**ZNF678 (Zinc finger protein 678) in Homo sapiens**

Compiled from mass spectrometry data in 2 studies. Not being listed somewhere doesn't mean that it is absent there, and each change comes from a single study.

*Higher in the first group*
* co-culture with MDA-MB-231 cells (24 h, Transwell) vs culture alone, in human MCF7 breast cancer cells: 1.5-fold (n=3)

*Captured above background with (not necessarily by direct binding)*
* EGFP-MAST1 truncation mast27 pull-down vs EGFP alone, in GFP-Trap pull-downs from human HEK293 cells overexpressing EGFP-tagged constructs: quantified only in MAST1 trunc 27 (n=3)
* EGFP-MAST1 truncation mast116 pull-down vs EGFP alone, in GFP-Trap pull-downs from human HEK293 cells overexpressing EGFP-tagged constructs: quantified only in MAST1 trunc 116 (n=3)
* EGFP-MAST1 truncation mast168 pull-down vs EGFP alone, in GFP-Trap pull-downs from human HEK293 cells overexpressing EGFP-tagged constructs: quantified only in MAST1 trunc 168 (n=3)